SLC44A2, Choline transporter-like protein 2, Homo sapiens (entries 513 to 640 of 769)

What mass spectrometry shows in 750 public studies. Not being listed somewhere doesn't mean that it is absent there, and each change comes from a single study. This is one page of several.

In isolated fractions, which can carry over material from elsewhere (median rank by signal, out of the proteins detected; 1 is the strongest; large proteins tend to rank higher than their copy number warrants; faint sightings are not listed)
- retina, RIPA buffer extract — no. 1000 of 4600 (1 study)
- PNT2 cells, membranes — no. 820 of 3000 (1 study)
- NLF cells, plasma membrane — no. 1000 of 4300 (1 study)
- Jurkat cells, extracellular vesicles — no. 950 of 3600 (1 study)
- engineered vascular tissue, soluble extract — no. 1500 of 8100 (1 study)
- iPSC-derived astrocytes, extracellular vesicles (Homo sapiens with JC polyomavirus) — no. 1000 of 3600 (1 study)
- retinal pigment epithelium, mitochondria-enriched fraction — no. 1100 of 4100 (1 study)
- HEK293T cells, extracellular vesicles — no. 1100 of 4200 (1 study)
- iPSC-derived astrocytes, extracellular vesicles — no. 1000 of 3600 (1 study)
- 16HBE14o- cells, microvesicles (Homo sapiens with Mycobacteroides abscessus) — no. 1100 of 4500 (1 study)
- IMR-90 cells, soluble fraction — no. 1500 of 7100 (1 study)
- kidney organoids, cellular fraction — no. 1200 of 4100 (1 study)
- fibroblasts, organelles — no. 1600 of 6700 (1 study)
- fibroblasts, organelles (Homo sapiens with Murine respirovirus) — no. 1700 of 6700 (1 study)

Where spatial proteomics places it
- plasma membrane — HCC827 cells, SGBS preadipocytes, iNeurons, CFBE41o- cells

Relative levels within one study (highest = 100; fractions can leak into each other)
- breast cancer cell lines 100, pancreas cancer cell lines 70, esophagus cancer cell lines 67, thyroid cancer cells 60, down to autonomic ganglia cancer cell lines 19
- HCC70 cells 100, SK-BR-3 cells 80, MCF7 cells 76, HCC1187 cells 74, down to BT-549 cells 45
- MDA-MB-468 cells 100, HCC2157 cells 47, HCC1599 cells 44, SUM185PE cells 42, down to BT-549 cells 23
- Kupffer cells 100, liver sinusoidal endothelial cells 74, hepatic stellate cells 63
- embryoid bodies 100, foreskin fibroblasts 62, embryonic stem cells 44
- REH cells cell surface 100, KOPN-8 cells cell surface 50, BEL-1 cells cell surface 47, SEM cells cell surface 29, down to BV-173 cells cell surface 6
- RS4;11 cells 100, UT-7 cells 39, HEL92.1.7 cells 18, SET-2 cells 17, down to SKM-1 cells 6
- COG-LL-355h cells 100, NALM-16 cells 56, MHH-CALL-2 cells 47, Kasumi-2 cells 45, down to A3 cells 10
- KYSE-270 cells 100, SU.86.86 cells 55, COR-L24 cells 6
- SK-BR-3 cells membranes 100, PNT2 cells membranes 72, Caco-2 cells membranes 35
- fractions of trophectoderm stem cells: extracellular vesicles 100
- stromal vascular fraction 100, white adipose tissue 42, adipocytes 31
- MCF7 cells 100, A431 cells 46, NCI-H1975 cells 29, K562 cells 6, down to BLM cells 1
- Panc 10.05 cells 100, HPAC cells 17, MIA PaCa-2 cells 11, SW1990 cells 9
- MCF7 cells 100, LNCaP cells 60, Jurkat cells 7, GAMG cells 4, down to A549 cells 1
- NCI-H1975 cells culture medium 100, NCI-H1437 cells culture medium 73, NCI-H23 cells culture medium 16
- GIN31 cells 100, astrocytes 62, GIN8 cells 20
- GIN31 cells membranes 100, astrocytes membranes 80, GIN8 cells membranes 40, GIN28 cells membranes 24
- CaOV3 cells 100, NIH:OVCAR-3 cells 51, A2780 cells 21, KURAMOCHI cells 18, down to IGROV1 cells 15
- MOLM-16 cells 100, K562 cells 10
- fractions of MDA-MB-231 cells: small extracellular vesicles 100, large extracellular vesicles 66, motile vesicles 43, blebbisomes 27

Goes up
- human 1BR3-hTERT immortalized fibroblasts | 6 Gy irradiation (48 h) vs untreated, in PBRM1 knockout cells | 1.4× (n=2)
- human A375 melanoma cells | vemurafenib (24 h) vs untreated | 1.6× (n=3)
- human A431 epidermoid carcinoma cells | gefitinib (48 h) vs untreated, both with control siRNA | 1.5× (n=3)
- human A431 epidermoid carcinoma cells | gefitinib (48 h) vs untreated, both with BCL6 siRNA | 1.3× (n=3)
- human A673 Ewing sarcoma cells | 3D culture vs 2D adherent culture, control shGFP cells | 1.4× (n=3)
- extracellular vesicles isolated from human amniotic fluid | term vs second trimester gestation | 4× (n=6)
- human ASC/TERT1 adipose-derived mesenchymal stem cells carrying an empty vector | osteogenic induction for 14 days vs growth medium (day 0), mock control cells | 2.9× (n=3)
- chromatin fraction of human BLaER1 cells | 24 h after induction vs uninduced, both DMSO vehicle | 2.1× (n=3)
- large extracellular vesicles isolated from blood plasma of healthy adults | 7 days storage vs immediate processing, citrate tube | 5.5× (n=3)
- primary normal human bronchial epithelial cells (NHBE) grown in culture | SARS-CoV infection vs mock, both vehicle-treated | 1.6× (n=6)
- primary normal human bronchial epithelial cells (NHBE) grown in culture | SARS-CoV-2 infection vs mock, both vehicle-treated | 2× (n=6)
- human Calu-3 lung adenocarcinoma cells | alpha variant SARS-CoV-2 (7 days) vs not infected | 1.4× (n=3)
- human cerebral organoids derived from stem cells | day 25 vs day 0 of differentiation | 1.4× (n=4)
- human CHLA-10 Ewing sarcoma cells with doxycycline-inducible EWSR1-FLI1 shRNA | doxycycline-induced EWSR1-FLI1 knockdown vs untreated | 1.5× (n=3)
- human CHLA-25 Ewing sarcoma cells with doxycycline-inducible EWSR1-ERG shRNA | doxycycline-induced EWSR1-ERG knockdown vs untreated | 1.9× (n=3)
- differentiated epithelial cells of human colon organoids grown in vitro vs stem cells of human colon organoids grown in vitro | differentiated cells vs stem cells | 1.7× (n=3)
- primary human coronary artery endothelial cells cultured for 7 days | 1% O2 vs 20% O2 for 7 days | 2.7× (n=5)
- 10-week cortical organoids differentiated from human induced pluripotent stem cells vs human induced pluripotent stem cells (UCLiOO017-A-1 line) | cortical organoids (IDMA medium) vs undifferentiated iPSCs | 4.2× (n=3)
- 10-week cortical organoids differentiated from human induced pluripotent stem cells vs human induced pluripotent stem cells (UCLiOO017-A-1 line) | cortical organoids (BrainPhys medium) vs undifferentiated iPSCs | 3.8× (n=3)
- cultured human cells | STM METTL3 inhibitor vs DMSO | 1.4× (n=4)
- laser-capture microdissected dentate gyrus of human hippocampus | semantic dementia vs non-demented controls | 1.6× (n=15)
- human neural stem cells differentiated in culture for 14 days vs human neural stem cells in culture | 14 days of differentiation (PBS) vs undifferentiated | 2.4× (n=3)
- human neocortex-derived neuroepithelial stem cell cultures | 30 days of differentiation vs undifferentiated stem cells | 1.8× (n=3)
- human neocortex-derived neuroepithelial stem cell cultures | 60 days of differentiation vs undifferentiated stem cells | 2.9× (n=3)
- human neocortex-derived neuroepithelial stem cell cultures | 90 days of differentiation vs undifferentiated stem cells | 3.3× (n=3)
- human neocortex-derived neuroepithelial stem cell cultures | 120 days of differentiation vs undifferentiated stem cells | 4.7× (n=2)
- embryoid bodies differentiated from human HS980 embryonic stem cells vs human HS980 embryonic stem cells | embryoid body differentiation vs undifferentiated stem cells | 2.2× (n=3)
- human gingival fibroblasts cultured in vitro | HSV-1 infection 72 h vs 0 h | 1.6× (n=3)
- human GSC456 glioblastoma stem cells | YRDC knockdown vs control knockdown, both in high threonine medium | 2× (n=4)
- human HEK293 cells | SDHA knockout vs control | quantified only in SDHA KO (n=3)
- human HEK cells with inducible His-tagged SPG7 | doxycycline-induced SPG7 E409Q vs uninduced (DMSO) | 3× (n=5)
- human HEK293T cells | chronic heat stress 39 °C for 4 days vs 37 °C, wild type | 1.6× (n=3)
- human HEK293T cells | chronic heat stress 39 °C for 4 days vs 37 °C, Hsp90β knockout | 1.6× (n=3)
- human HEK293T cells | DMAC1 knockout vs wild type | 1.5× (n=3)
- human HEK293T cells | cysteine-free medium vs complete medium (24 h) | 2.2× (n=4)
- hepatic progenitor cells (day 9 of differentiation) derived from human embryonic stem cells | HNF4A DNA-binding domain deletion vs wild type, at day 9 | 2.8× (n=4)
- immature hepatocytes (day 16 of differentiation) derived from human embryonic stem cells | HNF4A DNA-binding domain deletion vs wild type, at day 16 | 3.1× (n=4)
- human HL-60 clone 15 cells | sodium butyrate (0.5 mM, 5 days) vs undifferentiated | 2.5× (n=4)
- human HL-60 clone 15 cells | sodium butyrate plus IL-5 (5 days) vs undifferentiated | 2.4× (n=4)
- proliferative early-passage human IMR90 lung fibroblasts | serum starvation (0.01% FBS, 1 day) vs complete medium | 1.7× (n=3)
- induced hepatocytes differentiated from human iPSCs in culture vs human induced pluripotent stem cells | induced hepatocytes vs iPSCs, both control | 1.6× (n=5)
- human hiPSC-derived Ngn2-induced neurons vs human hiPSCs | Ngn2-induced neurons (18 days) vs hiPSCs | 2.2× (n=2)
- human iPSC-derived NGN2-induced glutamatergic neurons | differentiation time point 10 vs time point 1 | 4.1× (n=2)
- H9 human embryonic stem cells differentiating into induced neurons by NGN2 induction | day 4 vs day 0 of neuronal differentiation | 4.9× (n=2)
- H9 human embryonic stem cells differentiating into induced neurons by NGN2 induction | day 6 vs day 0 of neuronal differentiation | 7.6× (n=2)
- H9 human embryonic stem cells differentiating into induced neurons by NGN2 induction | day 8 vs day 0 of neuronal differentiation | 5.1× (n=2)
- H9 human embryonic stem cells differentiating into induced neurons by NGN2 induction | day 10 vs day 0 of neuronal differentiation | 6.8× (n=2)
- H9 human embryonic stem cells differentiating into induced neurons by NGN2 induction | day 12 vs day 0 of neuronal differentiation | 7× (n=2)
- human iPSC-derived NGN2-induced glial-free excitatory neurons (igNeurons) differentiated from iPSCs | 9 days of differentiation vs undifferentiated iPSCs | 2.9× (n=3)
- human iPSC-derived NGN2-induced glial-free excitatory neurons (igNeurons) differentiated from iPSCs | day 40 neurons vs undifferentiated iPSCs | 2.6× (n=3)
- human iPSC-derived cells carrying doxycycline-inducible NGN2, cultured feeder-free | day 7 of neuronal induction vs undifferentiated iPSCs | 1.6× (n=3)
- human iPSC-derived cells carrying doxycycline-inducible NGN2, cultured feeder-free | day 14 of neuronal induction vs undifferentiated iPSCs | 2.2× (n=3)
- human iPSC-derived cardiomyocytes | day 60 vs day 5 of maturation, wild type | 2.6× (n=3)
- human iPSC-derived cardiomyocytes | day 60 vs day 5 of maturation, cTnC D65A mutant | 2× (n=3)
- human induced pluripotent stem cells differentiated into keratinocytes in culture | day 17 of differentiation vs day 0 | 5× (n=5)
- human KOLF2.1J iPSCs differentiated into neurons in culture | day 3 of neuronal differentiation vs undifferentiated iPSCs | 1.7× (n=5)
- human KOLF2.1J iPSCs differentiated into neurons in culture | day 7 of neuronal differentiation vs undifferentiated iPSCs | 2.6× (n=5)
- human KOLF2.1J iPSCs differentiated into neurons in culture | day 10 of neuronal differentiation vs undifferentiated iPSCs | 2.3× (n=5)
- human KOLF2.1J iPSCs differentiated into neurons in culture | day 14 of neuronal differentiation vs undifferentiated iPSCs | 2.9× (n=5); this study has 2 more such comparisons
- human NGN3-inducible iPSC-derived neurons (NGN3m line) differentiated in culture | day 5 vs day 3 of doxycycline-induced NGN3 differentiation | 3.3× (n=3)
- human Ff-I01 iPSCs differentiated into hepatocyte-like cells in 2D culture | day 7 of differentiation vs day 0 iPSCs | 2.5× (n=3)
- human Ff-I01 iPSCs differentiated into hepatocyte-like cells in 2D culture | day 9 of differentiation vs day 0 iPSCs | 3.2× (n=3)
- human Ff-I01 iPSCs differentiated into hepatocyte-like cells in 2D culture | day 11 of differentiation vs day 0 iPSCs | 4.1× (n=3)
- human Ff-I01 iPSCs differentiated into hepatocyte-like cells in 2D culture | day 13 of differentiation vs day 0 iPSCs | 3.7× (n=3)
- human jejunal enteroids derived from adult stem cells | apical-out suspension culture vs Matrigel culture, both in differentiation medium for 6 days | 2.7× (n=4)
- human K029A melanoma cells | chronic BRAF-inhibitor resistant vs parental, both DMSO-treated | 3.9× (n=3)
- lysosomes isolated by Lyso-IP from human K562 CRISPRi cells (total lysosomal extract) | ATP6V1E1 knockdown vs non-targeting control | 1.4× (n=3)
- human K562 chronic myeloid leukemia cells and their imatinib-resistant derivative ImR | imatinib-resistant ImR vs parental K562, both drug-free | 1.7× (n=4)
- human K562 chronic myeloid leukemia cells and their imatinib-resistant derivative ImR | imatinib vs untreated in K562 | 1.5× (n=4)
- immortalized human KM155C25 skeletal muscle satellite cells | differentiation day 4 (96 h) vs proliferating myoblasts (day -1) | 1.3× (n=3)
- human LUHMES cells differentiated towards neurons in culture | day 15 of differentiation vs day 0, wild type | quantified only in WT day 15 (n=3)
- human MCF7 breast cancer cells | long-term estrogen-deprived (LTED) vs parental, both serum-starved and unstimulated | 1.7× (n=3)
- human MCF7 breast cancer cells | tamoxifen-resistant (TAMR) vs parental, both serum-starved and unstimulated | 2.1× (n=3)
- human MCF7 breast cancer cells | long-term estrogen-deprived (LTED) cells in their own estrogen-free medium vs parental cells in normal medium | 2.3× (n=3)
- human MCF7 breast cancer cells | tamoxifen-resistant (TAMR) cells with 4-hydroxytamoxifen vs parental cells in normal medium | 1.9× (n=3)
- human MCF7 breast cancer cells | long-term estrogen deprivation vs parental regular medium | 2.1× (n=3)
- human MDA-MB-231 breast cancer cells | palbociclib (7 days) vs DMSO, in serum-containing medium | 3.3× (n=2)
- human MDA-MB-231 breast cancer cells | palbociclib (7 days) vs DMSO, serum-free medium for the last 24 h | 2.8× (n=3)
- serum-free culture medium of human MDA-MB-231 breast cancer cells | palbociclib (7 days) vs DMSO | 1.6× (n=3)
- human NCI-H1944 lung adenocarcinoma cells | IFN-γ (48 h) vs no IFN-γ, both with PTP4A1 siRNA | 1.3× (n=3)
- 3D neural stem cell spheroids derived from human SBAD2 iPSCs by neural induction vs human SBAD2 induced pluripotent stem cells | day 21 neural stem cells vs day 0 iPSCs | quantified only in D21 control (n=5)
- hSYN1::dTomato-positive cells FACS-sorted from telencephalic organoids grown from human H9 dual reporter stem cells | day 120 vs day 40 in hSYN1::dTomato+ neurons | 1.4× (n=3)
- human PaTu-8902 pancreatic cancer cells | 500 nM brequinar (7 days) vs DMSO | 1.4× (n=3)
- human PaTu-8902 pancreatic cancer cells | 5 uM brequinar (7 days) vs DMSO | 1.6× (n=3)
- human PaTu-8988T pancreatic cancer cells | 5 uM brequinar (24 h) vs DMSO | 1.7× (n=3)
- human PC-3 prostate cancer cells | long-term zinc treatment vs untreated | 5.7× (n=3)
- human ReNcell neural stem cells differentiated into neurons | day 3 vs day 0 of neuronal induction, 2D culture | 2× (n=2)
- human ReNcell neural stem cells differentiated into neurons | day 8 vs day 0 of neuronal induction, 2D culture | 4× (n=2)
- human ReNcell neural stem cells differentiated into neurons | day 18 vs day 0 of neuronal induction, 2D culture | 3.8× (n=2)
- human ReNcell neural stem cells differentiated into neurons | day 3 vs day 0 of neuronal induction, 3D culture | 2.9× (n=2)
- human ReNcell neural stem cells differentiated into neurons | day 8 vs day 0 of neuronal induction, 3D culture | 3.4× (n=2)
- in vitro differentiated human SGBS adipocytes | 10 µM TBBPA vs DMSO (8 days) | 1.5× (n=4)